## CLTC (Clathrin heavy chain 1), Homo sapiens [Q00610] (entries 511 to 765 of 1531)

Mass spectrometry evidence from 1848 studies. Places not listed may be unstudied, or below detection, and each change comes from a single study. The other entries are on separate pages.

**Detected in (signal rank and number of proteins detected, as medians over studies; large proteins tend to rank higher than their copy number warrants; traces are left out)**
• HEK293 Flp-In cells | rank 150 of 8400 (1 study)
• DAOY cells | rank 120 of 5900 (2 studies, 88 to 160)
• Hs68 cells | rank 54 of 1200 (1 study)
• HT-29 cells | rank 140 of 7100 (6 studies, 74 to 440)
• intestinal organoid monolayers (Homo sapiens with microbial community) | rank 130 of 6300 (1 study)
• induced regulatory T cells | rank 95 of 3500 (1 study)
• liver spheroids | rank 99 of 3700 (2 studies, 80 to 120)
• Huh7 cells | rank 130 of 6500 (14 studies, middle half 59 to 260)
• MEG-01 cells | rank 140 of 7300 (2 studies, 87 to 190)
• Calu-3 cells | rank 140 of 7400 (2 studies, 68 to 220)
• CaOV3 cells | rank 120 of 5000 (1 study)
• amygdala | rank 69 of 1700 (1 study)
• mature monocyte-derived dendritic cells (Homo sapiens with human herpesvirus 1) | rank 100 of 3800 (1 study)
• LS174T cells | rank 120 of 4700 (2 studies, 40 to 190)
• 22Rv1 cells | rank 120 of 5100 (9 studies, middle half 47 to 220)
• KM12SM cells | rank 140 of 6700 (1 study)
• DU145 cells | rank 130 of 6200 (2 studies, 71 to 200)
• Flp-In T-REx 293 cells | rank 160 of 8300 (1 study)
• A375R cells | rank 130 of 5600 (1 study)
• prostate | rank 86 of 2500 (4 studies, 76 to 240)
• MV4-11 cells | rank 140 of 6300 (6 studies, 45 to 370)
• iPSC-derived endothelial cells | rank 140 of 6700 (1 study)
• left atrial appendage | rank 81 of 2200 (1 study)
• intestinal organoids | rank 60 of 1200 (2 studies, 31 to 89)
• vestibular schwannoma | rank 41 of 530 (1 study)
• A549-ACE2 cells (Homo sapiens with Severe acute respiratory syndrome-related coronavirus) | rank 130 of 5700 (1 study)
• BT-20 cells | rank 140 of 6000 (2 studies, 21 to 260)
• C-33 A cells | rank 66 of 1400 (1 study)
• KM12 cells | rank 130 of 5500 (2 studies, 45 to 220)
• pancreas | rank 110 of 3600 (6 studies, 44 to 330)
• iPSC-derived microglia | rank 120 of 4800 (4 studies, 19 to 180)
• CHP-212 cells | rank 79 of 1900 (1 study)
• sensorimotor cortex | rank 100 of 3200 (1 study)
• aortic smooth muscle cells | rank 130 of 5300 (1 study)
• bone marrow leukemic blasts | rank 85 of 2200 (1 study)
• coronary artery endothelial cells | rank 120 of 3900 (4 studies, 11 to 370)
• AGS cells | rank 130 of 5300 (3 studies, 76 to 140)
• 3D bone model | rank 110 of 3300 (1 study)
• choroid plexus organoids | rank 150 of 6300 (1 study)
• kidney | rank 98 of 2700 (10 studies, middle half 50 to 160)
• exocrine pancreas | rank 140 of 5800 (2 studies)
• K562 cells | rank 140 of 5900 (23 studies, middle half 52 to 230)
• skin mast cells | rank 100 of 2900 (1 study)
• adipose tissue mast cells | rank 100 of 3000 (1 study)
• thyroid gland | rank 120 of 4000 (3 studies, 57 to 190)
• liver endothelial cells | rank 180 of 8400 (1 study)
• MFM223 and MDA-MB-231 cells | rank 160 of 6900 (1 study)
• articular chondrocytes | rank 120 of 4000 (2 studies, 100 to 140)
• cartilage | rank 48 of 620 (1 study)
• esophagus | rank 100 of 2800 (6 studies, 39 to 300)
• umbilical artery | rank 43 of 500 (1 study)
• HSB-2 cells | rank 110 of 3300 (1 study)
• transplanted colon organoids | rank 130 of 4700 (1 study)
• LX-2 cells | rank 170 of 7300 (2 studies, 100 to 230)
• regulatory T cells | rank 110 of 3100 (1 study)
• reticulocytes | rank 67 of 1200 (1 study)
• colon goblet cells | rank 160 of 6800 (1 study)
• JHOC-5 cells | rank 160 of 6900 (2 studies, 130 to 200)
• visceral adipose tissue | rank 94 of 2300 (3 studies, 88 to 260)
• iPSC-derived cardiomyocytes | rank 140 of 4600 (8 studies, middle half 89 to 210)
• HEK293 cells | rank 140 of 5200 (51 studies, middle half 68 to 240)
• ileal surface epithelium | rank 65 of 1100 (1 study)
• NBL-S cells | rank 120 of 3900 (1 study)
• nasal mucosa | rank 99 of 2400 (2 studies, 96 to 100)
• HepG2 cells | rank 150 of 5700 (22 studies, middle half 54 to 200)
• upper respiratory tract swabs (Homo sapiens with Severe acute respiratory syndrome coronavirus 2) | rank 71 of 1200 (1 study)
• cortical plate | rank 100 of 2600 (1 study)
• cardiac microtissue | rank 120 of 3300 (1 study)
• substantia nigra | rank 120 of 3200 (4 studies, 13 to 240)
• KM12C cells | rank 170 of 6800 (1 study)
• MOLM-13 cells | rank 140 of 4800 (4 studies, 51 to 360)
• AC16 cells | rank 170 of 6500 (2 studies, 94 to 240)
• monocyte-derived mature dendritic cells (Homo sapiens with Human alphaherpesvirus 1) | rank 130 of 3900 (1 study)
• glomeruli | rank 72 of 1200 (4 studies, 27 to 280)
• blood outgrowth endothelial cells | rank 190 of 8300 (1 study)
• induced hepatocytes | rank 160 of 5900 (1 study)
• keratinocytes | rank 130 of 4100 (6 studies, 23 to 170)
• conventional CD4+ T cells | rank 110 of 3000 (1 study)
• VCaP cells | rank 170 of 6300 (2 studies, 47 to 280)
• LGG275 astrocytoma cells | rank 150 of 5300 (1 study)
• lung endothelial cells | rank 190 of 8500 (1 study)
• carotid artery | rank 98 of 2200 (1 study)
• monocytes | rank 110 of 2900 (4 studies, 52 to 160)
• monocyte-derived mature dendritic cells | rank 130 of 3900 (1 study)
• OSU-CLL cells | rank 62 of 840 (1 study)
• meninges | rank 110 of 2800 (2 studies, 22 to 200)
• HPB-ALL cells | rank 120 of 3200 (1 study)
• brain endothelial cells | rank 200 of 8500 (1 study)
• THP-1 cells | rank 150 of 4600 (18 studies, middle half 34 to 250)
• mature monocyte-derived dendritic cells (Homo sapiens with human herpesvirus 2) | rank 130 of 3800 (1 study)
• Huh1 cells | rank 170 of 5900 (2 studies, 32 to 300)
• proximal colon | rank 86 of 1600 (1 study)
• myotubes | rank 110 of 2500 (3 studies, 29 to 160)
• CD3+ T cells | rank 120 of 3100 (1 study)
• SU-DIPGXIII cells | rank 110 of 2600 (1 study)
• SK-N-BE(2) cells | rank 180 of 6600 (2 studies, 42 to 310)
• OV231 cells | rank 190 of 7200 (1 study)
• LPS141 cells | rank 180 of 6600 (1 study)
• neutrophils | rank 120 of 3100 (4 studies, 87 to 380)
• Purkinje cells | rank 130 of 3400 (1 study)
• monocyte-derived mature dendritic cells (Homo sapiens with Human alphaherpesvirus 2) | rank 140 of 3900 (1 study)
• NT2 cells | rank 170 of 6100 (2 studies, 140 to 210)
• distal colon | rank 88 of 1600 (1 study)
• brain parenchyma | rank 53 of 570 (1 study)
• temporal artery | rank 140 of 4200 (1 study)
• BT40 cells | rank 150 of 4600 (1 study)
• NCI-H2030 cells | rank 170 of 5600 (2 studies, 150 to 190)
• AML blasts | rank 170 of 5800 (2 studies, 56 to 290)
• white matter | rank 100 of 2000 (6 studies, 11 to 210)
• KGN cells | rank 140 of 4100 (3 studies, 38 to 160)
• medulla oblongata | rank 120 of 2900 (1 study)
• NCI-H1975 cells | rank 170 of 5500 (2 studies, 56 to 280)
• Merkel cell carcinoma xenograft tumor (Homo sapiens with Mus musculus) | rank 230 of 11000 (1 study)
• lymphoma cell lines | rank 220 of 9100 (1 study)
• kidney endothelial cells | rank 210 of 8500 (1 study)
• umbilical cord blood | rank 110 of 2200 (1 study)
• trophoblast stem cells | rank 170 of 5200 (2 studies, 33 to 300)
• differentiated SH-SY5Y cells | rank 84 of 1300 (1 study)
• H1944 cells | rank 120 of 2700 (1 study)
• LUHMES cells | rank 160 of 4700 (2 studies, 24 to 290)
• H441 cells | rank 200 of 7600 (3 studies, 110 to 280)
• NIH:OVCAR-3 cells | rank 160 of 4900 (1 study)
• placenta | rank 93 of 1600 (3 studies, 46 to 160)
• skin organoid epidermis | rank 200 of 7100 (1 study)
• BLM cells | rank 200 of 7700 (1 study)
• MAST109 cells | rank 220 of 8700 (1 study)
• MCF10A cells | rank 140 of 3400 (11 studies, middle half 66 to 200)
• HEK293T cells (Homo sapiens with Severe acute respiratory syndrome coronavirus 2) | rank 170 of 5200 (1 study)
• RCC4 cells | rank 190 of 6300 (1 study)
• alveoli | rank 88 of 1400 (1 study)
• mature monocyte-derived dendritic cells | rank 140 of 3800 (1 study)
• chronic lymphocytic leukemia cells | rank 150 of 3800 (3 studies, 36 to 410)
• anterior lens capsule | rank 180 of 5500 (1 study)
• ES-2 cells | rank 160 of 4800 (1 study)
• NLF cells | rank 140 of 3600 (1 study)
• neural progenitor cells | rank 150 of 4000 (6 studies, 39 to 650)
• iPSC-derived cortical neurons | rank 180 of 5500 (2 studies, 13 to 340)
• SK-MEL-2 cells | rank 190 of 6600 (1 study)
• LN-18 cells | rank 110 of 2300 (1 study)
• HaCaT cells | rank 120 of 2300 (10 studies, middle half 76 to 210)
• epidermal keratinocytes | rank 130 of 2900 (3 studies, 25 to 230)
• breast | rank 120 of 2600 (5 studies, 100 to 360)
• small intestine epithelium | rank 73 of 890 (1 study)
• liver microtissues | rank 89 of 1300 (1 study)
• MDA-MB-415 cells | rank 160 of 4000 (1 study)
• LNCaP AI cells | rank 200 of 6700 (1 study)
• uterosacral ligament | rank 73 of 870 (1 study)
• 3D intestinal model (Homo sapiens with Entamoeba histolytica) | rank 87 of 1200 (1 study)
• patient-derived glioblastoma cells | rank 160 of 4100 (1 study)
• gastric tumor tissue immune cells | rank 100 of 1600 (1 study)
• iPSC-derived cardiomyocyte differentiation culture | rank 160 of 4400 (1 study)
• microglia | rank 220 of 7200 (1 study)
• lung alveoli | rank 100 of 1700 (1 study)
• mammary gland | rank 78 of 950 (1 study)
• Jurkat cells | rank 190 of 5600 (19 studies, middle half 76 to 260)
• KCNR cells | rank 240 of 8700 (1 study)
• occipital artery | rank 160 of 4200 (1 study)
• fibroblastic foci | rank 110 of 2000 (2 studies, 110 to 120)
• SK-MEL-239 cells | rank 180 of 4700 (1 study)
• oral squamous cell carcinoma tissue | rank 110 of 1700 (1 study)
• pluripotent stem cells | rank 190 of 5600 (1 study)
• cytotrophoblast progenitor cells | rank 140 of 2900 (1 study)
• skin | rank 130 of 2400 (14 studies, middle half 98 to 280)
• 3D intestinal model | rank 86 of 1100 (1 study)
• brainstem | rank 170 of 4000 (1 study)
• IGROV1 cells | rank 190 of 5200 (1 study)
• IMR-90 cells | rank 230 of 7500 (1 study)
• SQ20B cells | rank 150 of 3200 (1 study)
• MD55A3 cells | rank 230 of 7700 (1 study)
• terminal ileum | rank 100 of 1500 (1 study)
• HD-MB03 cells | rank 180 of 4300 (2 studies, 170 to 180)
• T-ALL cells | rank 190 of 4800 (2 studies, 120 to 250)
• intermediate monocytes | rank 170 of 4100 (1 study)
• Mast97 cells | rank 250 of 8700 (1 study)
• blood neutrophils | rank 170 of 3800 (9 studies, middle half 110 to 270)
• colon | rank 180 of 4300 (9 studies, middle half 84 to 290)
• SNU-387 cells | rank 220 of 6300 (2 studies)
• HGEK-16 gingival keratinocytes (Homo sapiens with Aggregatibacter aphrophilus) | rank 160 of 3300 (1 study)
• lung | rank 150 of 3100 (11 studies, middle half 65 to 190)
• MCF7-TR cells | rank 98 of 1300 (1 study)
• cerebellar cortex | rank 94 of 1100 (2 studies, 53 to 130)
• pelvis | rank 200 of 5400 (1 study)
• CD4+ T cells | rank 200 of 5200 (4 studies, 110 to 410)
• H1299 cells | rank 240 of 7300 (3 studies, 230 to 380)
• trophectoderm-like cells | rank 270 of 8600 (1 study)
• pancreatic ductal adenocarcinoma cells | rank 110 of 1400 (1 study)
• brain organoids (Homo sapiens with Oropouche virus) | rank 210 of 5200 (1 study)
• breast lobules | rank 87 of 900 (1 study)
• blastocyst | rank 220 of 5800 (1 study)
• colon submucosa/wall | rank 160 of 3000 (1 study)
• testicular peritubular cells | rank 100 of 1200 (1 study)
• epiretinal membrane | rank 100 of 1200 (1 study)
• jejunal enteroids | rank 240 of 6700 (1 study)
• CD4+ CAR-T cells | rank 210 of 5100 (1 study)
• naive B cells | rank 170 of 3300 (2 studies, 72 to 270)
• colon organoids | rank 170 of 3300 (3 studies, 11 to 200)
• uterine fluid | rank 150 of 2400 (1 study)
• spinal cord | rank 86 of 820 (1 study)
• skin tumor | rank 180 of 3500 (2 studies, 120 to 240)
• menstrual blood-derived mesenchymal stem cells | rank 110 of 1300 (1 study)
• skull bone marrow | rank 200 of 4300 (1 study)
• oral squamous cell carcinoma | rank 210 of 4600 (1 study)
• neural stem cells | rank 280 of 8400 (2 studies, 260 to 300)
• KURAMOCHI cells | rank 220 of 5100 (1 study)
• gastric tumor stroma | rank 120 of 1500 (1 study)
• thoracic aorta | rank 250 of 6800 (1 study)
• pelvis bone marrow | rank 230 of 5500 (1 study)
• SNU-475 cells | rank 99 of 1000 (1 study)
• colorectal adenoma | rank 220 of 5200 (2 studies, 180 to 270)
• Ramos cells | rank 210 of 4500 (5 studies, 41 to 230)
• high-grade glioma | rank 180 of 3500 (2 studies, 120 to 250)
• HK-2 cells | rank 210 of 4600 (2 studies, 68 to 360)
• peripheral nerve | rank 66 of 450 (1 study)
• vertebra | rank 240 of 5700 (1 study)
• alveolar type 2 epithelial cells | rank 160 of 2600 (1 study)
• HGEK-16 gingival keratinocytes | rank 170 of 3100 (1 study)
• intervertebral disc | rank 120 of 1400 (1 study)
• bone marrow plasma cells | rank 200 of 3900 (1 study)
• T cells | rank 190 of 3700 (7 studies, 89 to 380)
• head and neck squamous cell carcinoma tumor | rank 300 of 9200 (1 study)
• epithelial cells | rank 170 of 2900 (1 study)
• OVSAHO cells | rank 230 of 5000 (1 study)
• H1975 cells | rank 180 of 3000 (1 study)
• cultured breast cell line | rank 270 of 6900 (1 study)
• HCC38 cells | rank 100 of 960 (1 study)
• HGEK-16 gingival keratinocytes (Homo sapiens with Aggregatibacter aphrophilus with Aggregatibacter actinomycetemcomitans) | rank 190 of 3300 (1 study)
• bone marrow | rank 200 of 3800 (2 studies, 130 to 270)
• C3A cells | rank 190 of 3400 (1 study)
• subcutaneous adipose tissue | rank 180 of 3100 (4 studies, 110 to 300)
• prostate cancer cells | rank 220 of 4500 (4 studies, 59 to 580)
• endometrium | rank 210 of 4000 (1 study)
• bone marrow-derived mesenchymal stromal cells | rank 85 of 650 (1 study)
• amnion | rank 150 of 2100 (1 study)
• liver | rank 230 of 4700 (21 studies, middle half 140 to 360)
• A431 cells | rank 260 of 6200 (4 studies, 230 to 350)
• right atrium | rank 240 of 5200 (2 studies, 170 to 320)
• H460 cells | rank 230 of 4800 (2 studies, 220 to 250)
• medulla-derived Silk-Ovarioids | rank 82 of 580 (1 study)
• mature scar | rank 130 of 1400 (1 study)
• left atrium | rank 250 of 5300 (1 study)
• diffuse intrinsic pontine glioma cells | rank 180 of 2600 (1 study)
• lymph node | rank 160 of 2000 (1 study)
• epidermis of skin equivalent | rank 210 of 3700 (1 study)
• carotid atherosclerotic plaque | rank 190 of 3000 (2 studies, 40 to 340)
• teratoma | rank 200 of 3400 (1 study)
• SK-MEL-147 cells | rank 320 of 8000 (1 study)
• hepatocytes | rank 210 of 3500 (7 studies, 170 to 760)
• BE(2)-C cells | rank 270 of 5400 (2 studies, 260 to 270)
• CD8+ CAR-T cells | rank 290 of 6400 (1 study)
• Huh7 xenograft tumor (Homo sapiens with Mus musculus) | rank 240 of 4400 (1 study)
• subplate | rank 110 of 830 (1 study)
• CD8+ T cells | rank 180 of 2400 (4 studies, 92 to 280)
• cerebellar white matter | rank 110 of 890 (1 study)
• jejunal enterocytes | rank 290 of 6200 (1 study)
• infrarenal aorta | rank 180 of 2300 (1 study)